CELE_Y39F10B.1 – FIP-RBD domain-containing protein in Caenorhabditis elegans

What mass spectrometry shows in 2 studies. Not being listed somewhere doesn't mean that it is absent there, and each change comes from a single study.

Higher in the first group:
adult day 12 vs adult day 2, both control RNAi [whole adult Caenorhabditis elegans worms fed E. coli HT115]: 1.9x (n=5)

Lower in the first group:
ncl-1 RNAi vs control RNAi at adult day 12 [whole adult Caenorhabditis elegans worms fed E. coli HT115]: 1.5x (n=5)
cisplatin (300 ug/ml, 6 h) vs untreated [1-day-old adult Caenorhabditis elegans wild-type worms]: 1.6x (n=4)